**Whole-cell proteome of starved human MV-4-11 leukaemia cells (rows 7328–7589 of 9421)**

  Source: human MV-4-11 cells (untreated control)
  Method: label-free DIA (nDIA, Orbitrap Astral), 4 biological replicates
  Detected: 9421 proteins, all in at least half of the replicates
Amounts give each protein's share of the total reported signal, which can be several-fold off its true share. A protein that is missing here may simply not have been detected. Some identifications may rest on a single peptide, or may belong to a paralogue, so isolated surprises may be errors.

| symbol | accession | description | share (ppm) | seen in |
| --- | --- | --- | --- | --- |
| FCGR1A | P12314 | High affinity immunoglobulin gamma Fc receptor I | 5.8 | 4/4 |
| EVI5L | Q96CN4 | EVI5-like protein | 5.8 | 4/4 |
| STK35 | Q8TDR2 | Serine/threonine-protein kinase 35 | 5.8 | 4/4 |
| NSUN3 | Q9H649 | tRNA (cytosine(34)-C(5))-methyltransferase, mitochondrial | 5.8 | 4/4 |
| FUT4 | P22083 | Alpha-(1,3)-fucosyltransferase 4 | 5.8 | 4/4 |
| TULP3 | O75386 | Tubby-related protein 3 | 5.8 | 4/4 |
| GGACT | Q9BVM4 | Gamma-glutamylaminecyclotransferase | 5.7 | 4/4 |
| STIL | Q15468 | SCL-interrupting locus protein | 5.7 | 4/4 |
| RASSF1 | Q9NS23 | Ras association domain-containing protein 1 | 5.7 | 4/4 |
| ABHD13 | Q7L211 | Protein ABHD13 | 5.7 | 4/4 |
| DTL | Q9NZJ0 | Denticleless protein homolog | 5.7 | 4/4 |
| KIF18B | Q86Y91 | Kinesin-like protein KIF18B | 5.7 | 4/4 |
| METTL9 | Q9H1A3 | Protein-L-histidine N-pros-methyltransferase | 5.7 | 4/4 |
| PCTP | Q9UKL6 | Phosphatidylcholine transfer protein | 5.7 | 4/4 |
| GIPC2 | Q8TF65 | PDZ domain-containing protein GIPC2 | 5.7 | 4/4 |
| SLFN11 | Q7Z7L1 | Schlafen family member 11 | 5.7 | 4/4 |
| CENPK | Q9BS16 | Centromere protein K | 5.7 | 4/4 |
| FAAP100 | Q0VG06 | Fanconi anemia core complex-associated protein 100 | 5.7 | 4/4 |
| TMEM168 | Q9H0V1 | Transmembrane protein 168 | 5.7 | 4/4 |
| NCR3LG1 | Q68D85 | Natural cytotoxicity triggering receptor 3 ligand 1 | 5.7 | 4/4 |
| ELAC1 | Q9H777 | Zinc phosphodiesterase ELAC protein 1 | 5.7 | 4/4 |
| PAAT | Q9H8K7 | ATPase PAAT | 5.7 | 4/4 |
| AGT | P01019 | Angiotensinogen | 5.7 | 4/4 |
| PDK2 | Q15119 | [Pyruvate dehydrogenase (acetyl-transferring)] kinase isozyme 2, mitochondrial | 5.7 | 4/4 |
| LY9 | Q9HBG7 | T-lymphocyte surface antigen Ly-9 | 5.7 | 4/4 |
| WDR53 | Q7Z5U6 | WD repeat-containing protein 53 | 5.7 | 4/4 |
| TMEM222 | Q9H0R3 | Transmembrane protein 222 | 5.7 | 4/4 |
| ERAP2 | Q6P179 | Endoplasmic reticulum aminopeptidase 2 | 5.7 | 4/4 |
| MELK | Q14680 | Maternal embryonic leucine zipper kinase | 5.7 | 4/4 |
| DEPDC5 | O75140 | GATOR1 complex protein DEPDC5 | 5.7 | 4/4 |
| WDR20 | Q8TBZ3 | WD repeat-containing protein 20 | 5.6 | 4/4 |
| MPP2 | Q14168 | MAGUK p55 subfamily member 2 | 5.6 | 4/4 |
| BOD1 | Q96IK1 | Biorientation of chromosomes in cell division protein 1 | 5.6 | 4/4 |
| CFL2 | Q9Y281 | Cofilin-2 | 5.6 | 4/4 |
| FHIP1B | Q8N612 | FHF complex subunit HOOK-interacting protein 1B | 5.6 | 4/4 |
| PCGF5 | Q86SE9 | Polycomb group RING finger protein 5 | 5.6 | 4/4 |
| ARHGAP6 | O43182 | Rho GTPase-activating protein 6 | 5.6 | 4/4 |
| PKNOX1 | P55347 | Homeobox protein PKNOX1 | 5.6 | 4/4 |
| P4HTM | Q9NXG6 | Transmembrane prolyl 4-hydroxylase | 5.6 | 4/4 |
| N4BP2L1 | Q5TBK1 | NEDD4-binding protein 2-like 1 | 5.6 | 4/4 |
| PPP1R35 | Q8TAP8 | Protein phosphatase 1 regulatory subunit 35 | 5.6 | 4/4 |
| CTNNAL1 | Q9UBT7 | Alpha-catulin | 5.6 | 4/4 |
| KBTBD8 | Q8NFY9 | Kelch repeat and BTB domain-containing protein 8 | 5.6 | 4/4 |
| CRYBB1 | P53674 | Beta-crystallin B1 | 5.6 | 4/4 |
| DOP1A | Q5JWR5 | Protein DOP1A | 5.6 | 4/4 |
| MLXIP | Q9HAP2 | MLX-interacting protein | 5.6 | 4/4 |
| MYBL1 | P10243 | Myb-related protein A | 5.6 | 4/4 |
| VGLL4 | Q14135 | Transcription cofactor vestigial-like protein 4 | 5.6 | 4/4 |
| AKNA | Q7Z591 | Microtubule organization protein AKNA | 5.6 | 4/4 |
| TAF1C | Q15572 | TATA box-binding protein-associated factor RNA polymerase I subunit C | 5.6 | 4/4 |
| PIGB | Q92521 | GPI alpha-1,2-mannosyltransferase 3 | 5.6 | 4/4 |
| DTWD1 | Q8N5C7 | tRNA-uridine aminocarboxypropyltransferase 1 | 5.6 | 4/4 |
| H2BK1 | A0A2R8Y619 | Histone H2B type 2-K1 | 5.6 | 4/4 |
| ZNF267 | Q14586 | Zinc finger protein 267 | 5.5 | 4/4 |
| SLC6A6 | P31641 | Sodium- and chloride-dependent taurine transporter | 5.5 | 4/4 |
| SENP7 | Q9BQF6 | Sentrin-specific protease 7 | 5.5 | 4/4 |
| LIPE | Q05469 | Hormone-sensitive lipase | 5.5 | 4/4 |
| CCDC7 | Q96M83 | Coiled-coil domain-containing protein 7 | 5.5 | 4/4 |
| CDK2AP1 | O14519 | Cyclin-dependent kinase 2-associated protein 1 | 5.5 | 4/4 |
| SS18L2 | Q9UHA2 | SS18-like protein 2 | 5.5 | 4/4 |
| SMYD2 | Q9NRG4 | N-lysine methyltransferase SMYD2 | 5.5 | 4/4 |
| SREBF2 | Q12772 | Sterol regulatory element-binding protein 2 | 5.5 | 4/4 |
| FEM1C | Q96JP0 | Protein fem-1 homolog C | 5.5 | 4/4 |
| IRS2 | Q9Y4H2 | Insulin receptor substrate 2 | 5.5 | 4/4 |
| MINDY1 | Q8N5J2 | Ubiquitin carboxyl-terminal hydrolase MINDY-1 | 5.5 | 4/4 |
| CBX2 | Q14781 | Chromobox protein homolog 2 | 5.5 | 4/4 |
| ZNF345 | Q14585 | Zinc finger protein 345 | 5.5 | 4/4 |
| ENTPD4 | Q9Y227 | Ectonucleoside triphosphate diphosphohydrolase 4 | 5.5 | 4/4 |
| NOPCHAP1 | Q8N5I9 | NOP protein chaperone 1 | 5.5 | 4/4 |
| DENND2D | Q9H6A0 | DENN domain-containing protein 2D | 5.5 | 4/4 |
| UBE2W | Q96B02 | Ubiquitin-conjugating enzyme E2 W | 5.5 | 4/4 |
| PLEKHM1 | Q9Y4G2 | Pleckstrin homology domain-containing family M member 1 | 5.5 | 4/4 |
| TNFRSF1B | P20333 | Tumor necrosis factor receptor superfamily member 1B | 5.5 | 4/4 |
| TERF1 | P54274 | Telomeric repeat-binding factor 1 | 5.5 | 4/4 |
| MMP2 | P08253 | 72 kDa type IV collagenase | 5.5 | 4/4 |
| MEST | Q5EB52 | Mesoderm-specific transcript homolog protein | 5.5 | 4/4 |
| LZTS1 | Q9Y250 | Leucine zipper putative tumor suppressor 1 | 5.4 | 4/4 |
| FAM133B | Q5BKY9 | Protein FAM133B | 5.4 | 4/4 |
| POLI | Q9UNA4 | DNA polymerase iota | 5.4 | 4/4 |
| SCAI | Q8N9R8 | Protein SCAI | 5.4 | 4/4 |
| ARHGAP44 | Q17R89 | Rho GTPase-activating protein 44 | 5.4 | 4/4 |
| TXNDC11 | Q6PKC3 | Thioredoxin domain-containing protein 11 | 5.4 | 4/4 |
| CHST10 | O43529 | Carbohydrate sulfotransferase 10 | 5.4 | 4/4 |
| ANKRD50 | Q9ULJ7 | Ankyrin repeat domain-containing protein 50 | 5.4 | 4/4 |
| SLC35D1 | Q9NTN3 | Nucleotide sugar transporter SLC35D1 | 5.4 | 4/4 |
| ZNF480 | Q8WV37 | Zinc finger protein 480 | 5.4 | 4/4 |
| ANKRD16 | Q6P6B7 | Ankyrin repeat domain-containing protein 16 | 5.4 | 4/4 |
| ETV3 | P41162 | ETS translocation variant 3 | 5.4 | 4/4 |
| ECE1 | P42892 | Endothelin-converting enzyme 1 | 5.4 | 4/4 |
| ASB3 | Q9Y575 | Ankyrin repeat and SOCS box protein 3 | 5.4 | 4/4 |
| PGAP2 | Q9UHJ9 | Acyltransferase PGAP2 | 5.4 | 4/4 |
| GYG2 | O15488 | Glycogenin-2 | 5.4 | 4/4 |
| NEK4 | P51957 | Serine/threonine-protein kinase Nek4 | 5.4 | 4/4 |
| CCDC102A | Q96A19 | Coiled-coil domain-containing protein 102A | 5.4 | 4/4 |
| DNAI7 | Q6TDU7 | Dynein axonemal intermediate chain 7 | 5.4 | 2/4 |
| TM2D1 | Q9BX74 | TM2 domain-containing protein 1 | 5.4 | 4/4 |
| CLK4 | Q9HAZ1 | Dual specificity protein kinase CLK4 | 5.4 | 4/4 |
| DOLPP1 | Q86YN1 | Dolichyldiphosphatase 1 | 5.4 | 4/4 |
| LIMK2 | P53671 | LIM domain kinase 2 | 5.4 | 4/4 |
| ALKBH8 | Q96BT7 | tRNA (carboxymethyluridine(34)-5-O)-methyltransferase ALKBH8 | 5.4 | 4/4 |
| TASP1 | Q9H6P5 | Threonine aspartase 1 | 5.4 | 4/4 |
| MID1IP1 | Q9NPA3 | Mid1-interacting protein 1 | 5.4 | 4/4 |
| ZNF12 | P17014 | Zinc finger protein 12 | 5.4 | 4/4 |
| SIRPG | Q9P1W8 | Signal-regulatory protein gamma | 5.4 | 4/4 |
| TRIM59 | Q8IWR1 | Tripartite motif-containing protein 59 | 5.4 | 4/4 |
| TICRR | Q7Z2Z1 | Treslin | 5.4 | 4/4 |
| TTC32 | Q5I0X7 | Tetratricopeptide repeat protein 32 | 5.4 | 4/4 |
| VSIR | Q9H7M9 | V-type immunoglobulin domain-containing suppressor of T-cell activation | 5.3 | 4/4 |
| COQ4 | Q9Y3A0 | Ubiquinone biosynthesis protein COQ4 homolog, mitochondrial | 5.3 | 4/4 |
| SMAD5 | Q99717 | Mothers against decapentaplegic homolog 5 | 5.3 | 4/4 |
| ZNF280D | Q6N043 | Zinc finger protein 280D | 5.3 | 4/4 |
| SLC35A1 | P78382 | CMP-sialic acid transporter | 5.3 | 4/4 |
| DPP4 | P27487 | Dipeptidyl peptidase 4 | 5.3 | 4/4 |
| CDCA7L | Q96GN5 | Cell division cycle-associated 7-like protein | 5.3 | 4/4 |
| SMOX | Q9NWM0 | Spermine oxidase | 5.3 | 4/4 |
| TBX3 | O15119 | T-box transcription factor TBX3 | 5.3 | 4/4 |
| PPP2R3C | Q969Q6 | Serine/threonine-protein phosphatase 2A regulatory subunit B'' subunit gamma | 5.3 | 4/4 |
| SH3BP5L | Q7L8J4 | SH3 domain-binding protein 5-like | 5.3 | 4/4 |
| FIRRM | Q9NSG2 | FIGNL1-interacting regulator of recombination and mitosis | 5.3 | 4/4 |
| HPS1 | Q92902 | BLOC-3 complex member HPS1 | 5.3 | 4/4 |
| CENPT | Q96BT3 | Centromere protein T | 5.3 | 4/4 |
| TAB2 | Q9NYJ8 | TGF-beta-activated kinase 1 and MAP3K7-binding protein 2 | 5.3 | 4/4 |
| PACSIN3 | Q9UKS6 | Protein kinase C and casein kinase substrate in neurons protein 3 | 5.3 | 4/4 |
| PCNX3 | Q9H6A9 | Pecanex-like protein 3 | 5.3 | 4/4 |
| ZBED4 | O75132 | Zinc finger BED domain-containing protein 4 | 5.3 | 4/4 |
| LARP1B | Q659C4 | La-related protein 1B | 5.3 | 4/4 |
| PRKD3 | O94806 | Serine/threonine-protein kinase D3 | 5.3 | 4/4 |
| COQ10B | Q9H8M1 | Coenzyme Q-binding protein COQ10 homolog B, mitochondrial | 5.3 | 4/4 |
| NEURL4 | Q96JN8 | Neuralized-like protein 4 | 5.3 | 4/4 |
| SLC38A9 | Q8NBW4 | Neutral amino acid transporter 9 | 5.3 | 4/4 |
| RBSN | Q9H1K0 | Rabenosyn-5 | 5.3 | 4/4 |
| CLEC12A | Q5QGZ9 | C-type lectin domain family 12 member A | 5.3 | 4/4 |
| NKAPD1 | Q6ZUT1 | Uncharacterized protein NKAPD1 | 5.3 | 4/4 |
| TECPR2 | O15040 | Tectonin beta-propeller repeat-containing protein 2 | 5.3 | 4/4 |
| LIAS | O43766 | Lipoyl synthase, mitochondrial | 5.3 | 4/4 |
| IFT52 | Q9Y366 | Intraflagellar transport protein 52 homolog | 5.3 | 4/4 |
| ZNF627 | Q7L945 | Zinc finger protein 627 | 5.3 | 4/4 |
| ACY3 | Q96HD9 | N-acyl-aromatic-L-amino acid amidohydrolase (carboxylate-forming) | 5.3 | 4/4 |
| MARCHF6 | O60337 | E3 ubiquitin-protein ligase MARCHF6 | 5.2 | 4/4 |
| PRKX | P51817 | cAMP-dependent protein kinase catalytic subunit PRKX | 5.2 | 4/4 |
| KIF16B | Q96L93 | Kinesin-like protein KIF16B | 5.2 | 4/4 |
| CBX6 | O95503 | Chromobox protein homolog 6 | 5.2 | 4/4 |
| STAR | P49675 | Steroidogenic acute regulatory protein, mitochondrial | 5.2 | 4/4 |
| DLX5 | P56178 | Homeobox protein DLX-5 | 5.2 | 4/4 |
| IRX3 | P78415 | Iroquois-class homeodomain protein IRX-3 | 5.2 | 4/4 |
| SLC26A2 | P50443 | Sulfate transporter | 5.2 | 4/4 |
| AFF3 | P51826 | AF4/FMR2 family member 3 | 5.2 | 4/4 |
| CENPP | Q6IPU0 | Centromere protein P | 5.2 | 4/4 |
| PRELID3B | Q9Y3B1 | PRELI domain containing protein 3B | 5.2 | 4/4 |
| CNST | Q6PJW8 | Consortin | 5.2 | 4/4 |
| DENND5A | Q6IQ26 | DENN domain-containing protein 5A | 5.2 | 4/4 |
| TANK | Q92844 | TRAF family member-associated NF-kappa-B activator | 5.2 | 4/4 |
| BCL9 | O00512 | B-cell CLL/lymphoma 9 protein | 5.2 | 4/4 |
| R3HCC1L | Q7Z5L2 | Coiled-coil domain-containing protein R3HCC1L | 5.2 | 4/4 |
| BIK | Q13323 | Bcl-2-interacting killer | 5.2 | 4/4 |
| MEF2C | Q06413 | Myocyte-specific enhancer factor 2C | 5.2 | 4/4 |
| POGLUT2 | Q6UW63 | Protein O-glucosyltransferase 2 | 5.2 | 4/4 |
| ENTR1 | Q96C92 | Endosome-associated-trafficking regulator 1 | 5.2 | 4/4 |
| SMC1B | Q8NDV3 | Structural maintenance of chromosomes protein 1B | 5.2 | 4/4 |
| B3GLCT | Q6Y288 | Beta-1,3-glucosyltransferase | 5.2 | 4/4 |
| PUSL1 | Q8N0Z8 | tRNA pseudouridine synthase-like 1 | 5.2 | 4/4 |
| TMEM35B | Q8NCS4 | Transmembrane protein 35B | 5.2 | 4/4 |
| ZNF383 | Q8NA42 | Zinc finger protein 383 | 5.2 | 4/4 |
| ADIPOR2 | Q86V24 | Adiponectin receptor protein 2 | 5.2 | 4/4 |
| KATNAL1 | Q9BW62 | Katanin p60 ATPase-containing subunit A-like 1 | 5.2 | 4/4 |
| P2RX4 | Q99571 | P2X purinoceptor 4 | 5.2 | 4/4 |
| CLCN5 | P51795 | H(+)/Cl(-) exchange transporter 5 | 5.2 | 4/4 |
| CCNT2 | O60583 | Cyclin-T2 | 5.2 | 4/4 |
| THUMPD2 | Q9BTF0 | U6 snRNA (guanine-N(2))-methyltransferase THUMPD2 | 5.2 | 4/4 |
| LDAF1 | Q96B96 | Lipid droplet assembly factor 1 | 5.2 | 4/4 |
| INO80B | Q9C086 | INO80 complex subunit B | 5.2 | 4/4 |
| LRRC42 | Q9Y546 | Leucine-rich repeat-containing protein 42 | 5.2 | 4/4 |
| PICK1 | Q9NRD5 | PRKCA-binding protein | 5.2 | 4/4 |
| VDR | P11473 | Vitamin D3 receptor | 5.2 | 4/4 |
| NEIL2 | Q969S2 | Endonuclease 8-like 2 | 5.2 | 4/4 |
| FBXO32 | Q969P5 | F-box only protein 32 | 5.1 | 4/4 |
| RGL2 | O15211 | Ral guanine nucleotide dissociation stimulator-like 2 | 5.1 | 4/4 |
| MED7 | O43513 | Mediator of RNA polymerase II transcription subunit 7 | 5.1 | 4/4 |
| ABHD14A | Q9BUJ0 | Protein ABHD14A | 5.1 | 4/4 |
| ZNF316 | A6NFI3 | Zinc finger protein 316 | 5.1 | 4/4 |
| ZBTB1 | Q9Y2K1 | Zinc finger and BTB domain-containing protein 1 | 5.1 | 4/4 |
| MXRA7 | P84157 | Matrix-remodeling-associated protein 7 | 5.1 | 4/4 |
| PWWP2B | Q6NUJ5 | PWWP domain-containing protein 2B | 5.1 | 4/4 |
| USP42 | Q9H9J4 | Ubiquitin carboxyl-terminal hydrolase 42 | 5.1 | 4/4 |
| GPBP1 | Q86WP2 | Vasculin | 5.1 | 4/4 |
| FBH1 | Q8NFZ0 | F-box DNA helicase 1 | 5.1 | 4/4 |
| FBXW5 | Q969U6 | F-box/WD repeat-containing protein 5 | 5.1 | 4/4 |
| SLC9A1 | P19634 | Sodium/hydrogen exchanger 1 | 5.1 | 4/4 |
| BACH1 | O14867 | Transcription regulator protein BACH1 | 5.1 | 4/4 |
| TRNAU1AP | Q9NX07 | tRNA selenocysteine 1-associated protein 1 | 5.1 | 4/4 |
| NDEL1 | Q9GZM8 | Nuclear distribution protein nudE-like 1 | 5.1 | 4/4 |
| CAMKMT | Q7Z624 | Calmodulin-lysine N-methyltransferase | 5.1 | 4/4 |
| HYAL3 | O43820 | Hyaluronidase-3 | 5.1 | 4/4 |
| GIMAP2 | Q9UG22 | GTPase IMAP family member 2 | 5 | 4/4 |
| DNASE1L1 | P49184 | Deoxyribonuclease-1-like 1 | 5 | 4/4 |
| PHKG2 | P15735 | Phosphorylase b kinase gamma catalytic chain, liver/testis isoform | 5 | 4/4 |
| YY1AP1 | Q9H869 | YY1-associated protein 1 | 5 | 4/4 |
| ZMYND11 | Q15326 | Zinc finger MYND domain-containing protein 11 | 5 | 4/4 |
| DSCAM | O60469 | Cell adhesion molecule DSCAM | 5 | 4/4 |
| TMBIM1 | Q969X1 | Protein lifeguard 3 | 5 | 4/4 |
| SNRNP48 | Q6IEG0 | U11/U12 small nuclear ribonucleoprotein 48 kDa protein | 5 | 4/4 |
| RTL8A | Q9BWD3 | Retrotransposon Gag-like protein 8A | 5 | 4/4 |
| PPDPF | Q9H3Y8 | Pancreatic progenitor cell differentiation and proliferation factor | 5 | 4/4 |
| ACAP3 | Q96P50 | Arf-GAP with coiled-coil, ANK repeat and PH domain-containing protein 3 | 5 | 4/4 |
| MCM10 | Q7L590 | Protein MCM10 homolog | 5 | 4/4 |
| SIVA1 | O15304 | Apoptosis regulatory protein Siva | 5 | 4/4 |
| IKBKE | Q14164 | Inhibitor of nuclear factor kappa-B kinase subunit epsilon | 5 | 4/4 |
| HSPG2 | P98160 | Basement membrane-specific heparan sulfate proteoglycan core protein | 5 | 4/4 |
| RNF138 | Q8WVD3 | E3 ubiquitin-protein ligase RNF138 | 5 | 4/4 |
| CMTM7 | Q96FZ5 | CKLF-like MARVEL transmembrane domain-containing protein 7 | 5 | 4/4 |
| TBC1D25 | Q3MII6 | TBC1 domain family member 25 | 5 | 4/4 |
| CTTNBP2NL | Q9P2B4 | CTTNBP2 N-terminal-like protein | 5 | 4/4 |
| KHK | P50053 | Ketohexokinase | 5 | 4/4 |
| NIBAN1 | Q9BZQ8 | Protein Niban 1 | 5 | 4/4 |
| TMOD1 | P28289 | Tropomodulin-1 | 5 | 4/4 |
| BCORL1 | Q5H9F3 | BCL-6 corepressor-like protein 1 | 5 | 4/4 |
| CCDC85C | A6NKD9 | Coiled-coil domain-containing protein 85C | 5 | 4/4 |
| TCEANC2 | Q96MN5 | Transcription elongation factor A N-terminal and central domain-containing protein 2 | 5 | 4/4 |
| ARMCX5 | Q6P1M9 | Armadillo repeat-containing X-linked protein 5 | 5 | 4/4 |
| NECTIN1 | Q15223 | Nectin-1 | 5 | 4/4 |
| ABHD17A | Q96GS6 | Alpha/beta hydrolase domain-containing protein 17A | 5 | 4/4 |
| ANKRD11 | Q6UB99 | Ankyrin repeat domain-containing protein 11 | 5 | 4/4 |
| DOLK | Q9UPQ8 | Dolichol kinase | 5 | 4/4 |
| TRIM13 | O60858 | E3 ubiquitin-protein ligase TRIM13 | 5 | 4/4 |
| C1GALT1 | Q9NS00 | Glycoprotein-N-acetylgalactosamine 3-beta-galactosyltransferase 1 | 5 | 4/4 |
| DAPP1 | Q9UN19 | Dual adapter for phosphotyrosine and 3-phosphotyrosine and 3-phosphoinositide | 5 | 4/4 |
| SMIM10L1 | P0DMW3 | Small integral membrane protein 10-like protein 1 | 5 | 4/4 |
| CETN3 | O15182 | Centrin-3 | 5 | 4/4 |
| GATAD1 | Q8WUU5 | GATA zinc finger domain-containing protein 1 | 4.9 | 4/4 |
| NEK3 | P51956 | Serine/threonine-protein kinase Nek3 | 4.9 | 4/4 |
| MELTF | P08582 | Melanotransferrin | 4.9 | 4/4 |
| FAM83G | A6ND36 | Protein FAM83G | 4.9 | 4/4 |
| RNF7 | Q9UBF6 | RING-box protein 2 | 4.9 | 4/4 |
| REXO1 | Q8N1G1 | RNA exonuclease 1 homolog | 4.9 | 4/4 |
| OGFRL1 | Q5TC84 | Opioid growth factor receptor-like protein 1 | 4.9 | 4/4 |
| SMIM7 | Q9BQ49 | Small integral membrane protein 7 | 4.9 | 4/4 |
| SVBP | Q8N300 | Small vasohibin-binding protein | 4.9 | 4/4 |
| NRROS | Q86YC3 | Transforming growth factor beta activator LRRC33 | 4.9 | 4/4 |
| THBS1 | P07996 | Thrombospondin-1 | 4.9 | 4/4 |
| ATG4D | Q86TL0 | Cysteine protease ATG4D | 4.9 | 3/4 |
| C2CD2L | O14523 | Phospholipid transfer protein C2CD2L | 4.9 | 4/4 |
| CRY2 | Q49AN0 | Cryptochrome-2 | 4.9 | 4/4 |
| NHSL1 | Q5SYE7 | NHS-like protein 1 | 4.9 | 4/4 |
| ALS2 | Q96Q42 | Alsin | 4.9 | 4/4 |
| PPTC7 | Q8NI37 | Protein phosphatase PTC7 homolog | 4.9 | 4/4 |
| KLHL7 | Q8IXQ5 | Kelch-like protein 7 | 4.9 | 4/4 |
| GRB10 | Q13322 | Growth factor receptor-bound protein 10 | 4.9 | 4/4 |
| HOOK2 | Q96ED9 | Protein Hook homolog 2 | 4.9 | 4/4 |
| ULK1 | O75385 | Serine/threonine-protein kinase ULK1 | 4.9 | 4/4 |
| IFT20 | Q8IY31 | Intraflagellar transport protein 20 homolog | 4.9 | 4/4 |
| QSER1 | Q2KHR3 | Glutamine and serine-rich protein 1 | 4.9 | 4/4 |
| HSH2D | Q96JZ2 | Hematopoietic SH2 domain-containing protein | 4.9 | 4/4 |
| ATP5IF1 | Q9UII2 | ATPase inhibitor, mitochondrial | 4.9 | 4/4 |
| MON1A | Q86VX9 | Vacuolar fusion protein MON1 homolog A | 4.9 | 4/4 |
| TIGD2 | Q4W5G0 | Tigger transposable element-derived protein 2 | 4.9 | 4/4 |
| DNAJC25 | Q9H1X3 | DnaJ homolog subfamily C member 25 | 4.9 | 4/4 |
| EDEM2 | Q9BV94 | ER degradation-enhancing alpha-mannosidase-like protein 2 | 4.9 | 4/4 |
| MTTP | P55157 | Microsomal triglyceride transfer protein large subunit | 4.9 | 4/4 |
| GRID2 | O43424 | Glutamate receptor ionotropic, delta-2 | 4.9 | 4/4 |
| GK2 | Q14410 | Glycerol kinase 2 | 4.9 | 4/4 |
| PIGM | Q9H3S5 | GPI alpha-1,4-mannosyltransferase I, catalytic subunit | 4.9 | 4/4 |
| ATL1 | Q8WXF7 | Atlastin-1 | 4.9 | 4/4 |